**NDUFS5, NADH dehydrogenase [ubiquinone] iron-sulfur protein 5, Sus scrofa**

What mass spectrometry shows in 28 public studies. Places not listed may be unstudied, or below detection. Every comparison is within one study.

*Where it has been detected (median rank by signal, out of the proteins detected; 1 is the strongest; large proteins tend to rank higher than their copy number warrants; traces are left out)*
ileum	rank 220 of 3300 (1 study)
right atrium	rank 340 of 5200 (1 study)
left atrium	rank 350 of 5200 (1 study)
stomach pylorus	rank 280 of 3000 (1 study)
right ventricle	rank 380 of 5000 (1 study)
heart	rank 260 of 2400 (1 study)
heart left ventricle	rank 320 of 2400 (2 studies, 240 to 400)
jejunum	rank 390 of 3500 (1 study)
sperm	rank 280 of 1700 (1 study)
left ventricle	rank 580 of 5000 (1 study)
duodenum	rank 500 of 3500 (1 study)
stomach fundus	rank 480 of 2400 (1 study)
skeletal muscle	rank 440 of 1900 (2 studies, 370 to 500)
distal colon	rank 660 of 3200 (1 study)
proximal colon	rank 700 of 3500 (1 study)
cecum	rank 720 of 3500 (1 study)
sperm	rank 470 of 1500 (2 studies, 260 to 680)
caudate nucleus	rank 970 of 5100 (1 study)
heart	rank 510 of 1400 (1 study)
longissimus dorsi muscle	rank 1000 of 5100 (1 study)
vocal fold	rank 610 of 1600 (1 study)
liver	rank 1300 of 5600 (1 study)
cerebral cortex	rank 1200 of 4600 (1 study)
pancreatic ductal organoids	rank 1800 of 8300 (1 study)
granulosa cells	rank 1200 of 3700 (2 studies, 1100 to 1300)
fermented sausage (Sus scrofa with Lactococcus lactis)	rank 980 of 1900 (1 study)
pancreas	rank 1900 of 6500 (2 studies, 1800 to 2000)
glomerulus	rank 930 of 1400 (1 study)
lung	rank 1400 of 2800 (2 studies, 510 to 2300)
peripheral blood mononuclear cells	rank 1700 of 2800 (1 study)
kidney	rank 1900 of 3300 (1 study)
lung lower lobe	rank 2100 of 3200 (1 study)
anterior pituitary cells	rank 4000 of 6400 (1 study)

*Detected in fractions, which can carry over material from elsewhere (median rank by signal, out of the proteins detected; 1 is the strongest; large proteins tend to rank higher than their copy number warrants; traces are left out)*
gastric parietal cells, stimulation-associated vesicles	rank 590 of 2400 (1 study)
gastric parietal cells, tubulovesicles	rank 700 of 2400 (1 study)

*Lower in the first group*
Duchenne muscular dystrophy model (DMD exon 52 deletion) vs wild type, in skeletal muscle (tibialis cranialis) of 3.5-month-old pigs: 2.7-fold (n=3)